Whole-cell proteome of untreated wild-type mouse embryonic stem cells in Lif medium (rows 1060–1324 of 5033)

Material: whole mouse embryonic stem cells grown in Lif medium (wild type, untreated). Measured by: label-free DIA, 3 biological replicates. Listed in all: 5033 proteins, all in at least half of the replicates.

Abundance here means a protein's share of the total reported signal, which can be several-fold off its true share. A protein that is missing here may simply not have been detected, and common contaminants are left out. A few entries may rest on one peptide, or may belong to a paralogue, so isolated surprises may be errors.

Iars2 [Q8BIJ6]: 160 ppm; Chchd2 [Q9D1L0]: 160 ppm, found in 2 of 3; Gfm1 [Q8K0D5]: 160 ppm; Frg1 [P97376]: 160 ppm; Hnrnpf [Q9Z2X1]: 160 ppm; Kif5b [Q61768]: 160 ppm; Fdps [Q920E5]: 160 ppm, found in 2 of 3; Surf2 [P09926]: 160 ppm; Nedd4l [Q8CFI0]: 160 ppm; Ajuba [Q91XC0]: 160 ppm; Fxr2 [Q9WVR4]: 160 ppm; Ndufa13 [Q9ERS2]: 160 ppm; H2ax [P27661]: 160 ppm; Osgep [Q8BWU5]: 160 ppm; Ndufb7 [Q9CR61]: 160 ppm; Supt6h [Q62383]: 160 ppm; Lypla1 [P97823]: 160 ppm, found in 2 of 3; Klhdc4 [Q921I2]: 160 ppm; Cops5 [O35864]: 160 ppm; Igf2bp2 [Q5SF07]: 160 ppm; Rbm10 [Q99KG3]: 160 ppm; Sart3 [Q9JLI8]: 160 ppm; Ero1a [Q8R180]: 160 ppm; Nob1 [Q8BW10]: 160 ppm; Xpo7 [Q9EPK7]: 160 ppm.
Ptk7 [Q8BKG3]: 160 ppm; Cops2 [P61202]: 160 ppm; Tsg101 [Q61187]: 160 ppm; Plec [Q9QXS1]: 160 ppm; Ddx47 [Q9CWX9]: 160 ppm; Lyar [Q08288]: 160 ppm; Hexim1 [Q8R409]: 160 ppm; Sart1 [Q9Z315]: 150 ppm; Cluh [Q5SW19]: 150 ppm; Cstf3 [Q99LI7]: 150 ppm; Ina [P46660]: 150 ppm; Fam114a2 [Q8VE88]: 150 ppm; Ssbp1 [Q8R2K3]: 150 ppm; Asah1 [Q9WV54]: 150 ppm; Tbrg4 [Q91YM4]: 150 ppm; Slc29a1 [Q9JIM1]: 150 ppm; Prpf40a [Q9R1C7]: 150 ppm; Morc3 [F7BJB9]: 150 ppm; Nadk2 [Q8C5H8]: 150 ppm; Trim71 [Q1PSW8]: 150 ppm; Wdr77 [Q99J09]: 150 ppm; Ahsa1 [Q8BK64]: 150 ppm; Vbp1 [P61759]: 150 ppm; Uba3 [Q8C878]: 150 ppm; Appl1 [Q8K3H0]: 150 ppm.
Acaca [Q5SWU9]: 150 ppm; Ptgs2 [Q05769]: 150 ppm; Nipsnap2 [O55126]: 150 ppm; Sec61a1 [P61620]: 150 ppm; Ptpa [P58389]: 150 ppm, found in 2 of 3; Mbd3 [Q9Z2D8]: 150 ppm; Aarsd1 [Q3THG9]: 150 ppm; Atp6v1g1 [Q9CR51]: 150 ppm; Ezh2 [Q61188]: 150 ppm; Ddx24 [Q9ESV0]: 150 ppm; Herc4 [Q6PAV2]: 150 ppm; Trnt1 [Q8K1J6]: 150 ppm, found in 2 of 3; Dnmt3a [O88508]: 150 ppm; Pold1 [P52431]: 150 ppm; Wdr46 [Q9Z0H1]: 150 ppm; Hspa1b/Hspa1a [P17879]: 150 ppm, found in 2 of 3; Fam98b [Q80VD1]: 150 ppm; Macf1 [Q9QXZ0]: 150 ppm; Cul2 [Q9D4H8]: 150 ppm; Ankrd17 [Q99NH0]: 150 ppm; Hadha [Q8BMS1]: 150 ppm; Srgap2 [Q91Z67]: 150 ppm; Nup214 [Q80U93]: 150 ppm; Prpf38a [Q4FK66]: 150 ppm; Btf3 [Q64152]: 150 ppm.
Cbr3 [Q8K354]: 150 ppm; Hsd17b11 [Q9EQ06]: 150 ppm; Sms [P97355]: 150 ppm; Chd8 [Q09XV5]: 140 ppm; Scamp3 [O35609]: 140 ppm; Spag7 [Q7TNE3]: 140 ppm; Bcat1 [P24288]: 140 ppm, found in 2 of 3; Gnl3 [Q8CI11]: 140 ppm; Tbcd [Q8BYA0]: 140 ppm; Srpk1 [O70551]: 140 ppm; Rdx [P26043]: 140 ppm; Sall4 [Q8BX22]: 140 ppm; Tpd52l2 [Q9CYZ2]: 140 ppm; Ube3a [O08759]: 140 ppm; Trit1 [Q80UN9]: 140 ppm; Ppih [Q9D868]: 140 ppm; Amacr [O09174]: 140 ppm; Nploc4 [P60670]: 140 ppm; Acot9 [Q9R0X4]: 140 ppm; Lsg1 [Q3UM18]: 140 ppm, found in 2 of 3; Sec23ip [Q6NZC7]: 140 ppm; Smc1a [Q9CU62]: 140 ppm; Anpep [P97449]: 140 ppm; Nemf [Q8CCP0]: 140 ppm; Cwc15 [Q9JHS9]: 140 ppm.
Raly [Q64012]: 140 ppm; Tpm4 [Q6IRU2]: 140 ppm; Ttll12 [Q3UDE2]: 140 ppm; Mtx1 [P47802]: 140 ppm; Rad50 [P70388]: 140 ppm; Otud4 [B2RRE7]: 140 ppm; Hk1 [P17710]: 140 ppm; Rif1 [Q6PR54]: 140 ppm; Sec13 [Q9D1M0]: 140 ppm; Jmjd6 [Q9ERI5]: 140 ppm; Nrdc [Q8BHG1]: 140 ppm; Rnmt [Q9D0L8]: 140 ppm; Capg [P24452]: 140 ppm; Rab5a [Q9CQD1]: 140 ppm; Tbca [P48428]: 140 ppm; Maoa [Q64133]: 140 ppm, found in 2 of 3; Rcl1 [Q9JJT0]: 140 ppm, found in 2 of 3; Idh2 [P54071]: 140 ppm; Ubr4 [A2AN08]: 140 ppm; Mcts1 [Q9DB27]: 140 ppm, found in 2 of 3; Smyd5 [Q3TYX3]: 140 ppm, found in 2 of 3; Smurf1 [Q9CUN6]: 140 ppm, found in 2 of 3; Nln [Q91YP2]: 140 ppm; Paf1 [Q8K2T8]: 140 ppm; Ppil1 [Q9D0W5]: 140 ppm, found in 2 of 3.
Gapvd1 [Q6PAR5]: 140 ppm; Rpap1 [Q80TE0]: 140 ppm; Ehd1 [Q9WVK4]: 140 ppm; Utf1 [Q6J1H4]: 140 ppm, found in 2 of 3; Rbm39 [Q8VH51]: 140 ppm; Araf [P04627]: 140 ppm; Nudcd3 [Q8R1N4]: 140 ppm; Srp72 [F8VQC1]: 140 ppm; Isyna1 [Q9JHU9]: 130 ppm; Rpa3 [Q9CQ71]: 130 ppm; Pmpcb [Q9CXT8]: 130 ppm; Dnajb11 [Q99KV1]: 130 ppm; Timm23 [Q9WTQ8]: 130 ppm; Hnrnpr [Q8VHM5]: 130 ppm; Wdr75 [Q3U821]: 130 ppm; Nle1 [Q8VEJ4]: 130 ppm, found in 2 of 3; Dcaf13 [Q6PAC3]: 130 ppm; Ncbp1 [Q3UYV9]: 130 ppm; Cggbp1 [Q8BHG9]: 130 ppm; Pola1 [P33609]: 130 ppm; Eed [Q921E6]: 130 ppm; Rbm26 [Q6NZN0]: 130 ppm, found in 2 of 3; Dhx8 [A2A4P0]: 130 ppm; Exosc2 [Q8VBV3]: 130 ppm; Tm9sf4 [Q8BH24]: 130 ppm.
Apoo [Q9DCZ4]: 130 ppm; Ampd2 [Q9DBT5]: 130 ppm; Nxf1 [Q99JX7]: 130 ppm; Gtpbp1 [O08582]: 130 ppm; Uck2 [Q99PM9]: 130 ppm; Rab2a [P53994]: 130 ppm; Htr1d [Q61224]: 130 ppm, found in 2 of 3; Snx3 [O70492]: 130 ppm; Ipo11 [Q8K2V6]: 130 ppm; Ckap4 [Q8BMK4]: 130 ppm; Prdx3 [P20108]: 130 ppm; Arpp19 [P56212]: 130 ppm, found in 2 of 3; Myof [Q69ZN7]: 130 ppm; Tle4 [Q62441]: 130 ppm; Chp1 [P61022]: 130 ppm; Ap2a2 [P17427]: 130 ppm; Ltv1 [Q6NSQ7]: 130 ppm; Cops3 [O88543]: 130 ppm; Cdc16 [Q8R349]: 130 ppm; Cox7a2 [P48771]: 130 ppm; Enoph1 [Q8BGB7]: 130 ppm, found in 2 of 3; Pdcd2 [P46718]: 130 ppm; Arpc1b [Q9WV32]: 130 ppm; Septin11 [Q8C1B7]: 130 ppm; Lamp1 [P11438]: 130 ppm.
Dlst [Q9D2G2]: 130 ppm; Twf1 [Q91YR1]: 130 ppm; Dlg1 [Q811D0]: 130 ppm; Smndc1 [Q8BGT7]: 130 ppm; Exosc6 [Q8BTW3]: 130 ppm; Ube4b [Q9ES00]: 130 ppm; Krt18 [P05784]: 130 ppm; Pspc1 [Q8R326]: 130 ppm; Ssr4 [Q62186]: 130 ppm; Ddx56 [Q9D0R4]: 130 ppm, found in 2 of 3; Mrpl43 [Q99N89]: 130 ppm; Ppwd1 [Q8CEC6]: 130 ppm; Cotl1 [Q9CQI6]: 130 ppm; Trip13 [Q3UA06]: 130 ppm; Ddi2 [A2ADY9]: 130 ppm; Arhgap1 [Q5FWK3]: 130 ppm; Rbm28 [Q8CGC6]: 130 ppm; Pdxdc1 [Q99K01]: 120 ppm; Sgta [Q8BJU0]: 120 ppm; Wnk3 [Q80XP9]: 120 ppm; Ca2 [P00920]: 120 ppm; Sntb2 [Q61235]: 120 ppm; Txlna [Q6PAM1]: 120 ppm; Rbx1 [P62878]: 120 ppm; Cherp [Q8CGZ0]: 120 ppm.
Mta3 [Q924K8]: 120 ppm; Csnk1a1 [Q8BK63]: 120 ppm; Flnc [Q8VHX6]: 120 ppm; Arpc1a [Q9R0Q6]: 120 ppm; Acta2 [P62737]: 120 ppm, found in 2 of 3; Alpl [P09242]: 120 ppm; Ahnak [E9Q616]: 120 ppm; Dbr1 [Q923B1]: 120 ppm; Mrps23 [Q8VE22]: 120 ppm; Arl1 [P61211]: 120 ppm, found in 2 of 3; Uggt1 [Q6P5E4]: 120 ppm; Utp14a [Q640M1]: 120 ppm; Cpsf1 [Q9EPU4]: 120 ppm; Polr2l [P62876]: 120 ppm, found in 2 of 3; Poldip3 [Q8BG81]: 120 ppm; Tsn [Q62348]: 120 ppm; Msto1 [Q2YDW2]: 120 ppm; Bst2 [Q8R2Q8]: 120 ppm; Septin9 [Q80UG5]: 120 ppm; Elavl2 [Q60899]: 120 ppm; Rpa2 [Q62193]: 120 ppm; Pipox [Q9D826]: 120 ppm; Ndufb5 [Q9CQH3]: 120 ppm, found in 2 of 3; Cltb [Q6IRU5]: 120 ppm; Naca [P70670]: 120 ppm.
Pbk [Q9JJ78]: 120 ppm; Ndufs2 [Q91WD5]: 120 ppm; Mrpl18 [Q9CQL5]: 120 ppm; Taf7 [Q9R1C0]: 120 ppm, found in 2 of 3; Sh3gl1 [Q62419]: 120 ppm; Pih1d1 [Q9CQJ2]: 120 ppm; Xrn2 [Q9DBR1]: 120 ppm; Lmnb2 [P21619]: 120 ppm; Ddah2 [Q99LD8]: 120 ppm; Afg2a [Q3UMC0]: 120 ppm; Colgalt1 [Q8K297]: 120 ppm; Rab18 [P35293]: 120 ppm; Cisd1 [Q91WS0]: 120 ppm; Rbm25 [B2RY56]: 120 ppm; Abhd14b [Q8VCR7]: 120 ppm, found in 2 of 3; Csnk2a2 [O54833]: 120 ppm; Hypk [Q9CR41]: 120 ppm; Grb2 [Q60631]: 120 ppm, found in 2 of 3; Ddx51 [Q6P9R1]: 120 ppm; Utp4 [Q8R2N2]: 120 ppm; Ctdp1 [Q7TSG2]: 120 ppm; Timm50 [Q9D880]: 120 ppm, found in 2 of 3; Pfdn6 [Q03958]: 120 ppm; Rtf1 [A2AQ19]: 120 ppm; Fnta [Q61239]: 120 ppm.
Pml [Q60953]: 110 ppm; Chchd3 [Q9CRB9]: 110 ppm; Mapk3 [Q63844]: 110 ppm, found in 2 of 3; Atg5 [Q99J83]: 110 ppm; Gnl3l [Q6PGG6]: 110 ppm; Txnl4a [P83877]: 110 ppm; Smpd4 [Q6ZPR5]: 110 ppm; Acad9 [Q8JZN5]: 110 ppm; Ppp4r2 [Q0VGB7]: 110 ppm; Nol10 [Q5RJG1]: 110 ppm; Ube2z [Q3UE37]: 110 ppm; Sugp1 [Q8CH02]: 110 ppm; Mms19 [Q9D071]: 110 ppm; Pop1 [Q8K205]: 110 ppm; Wnt5a [P22725]: 110 ppm.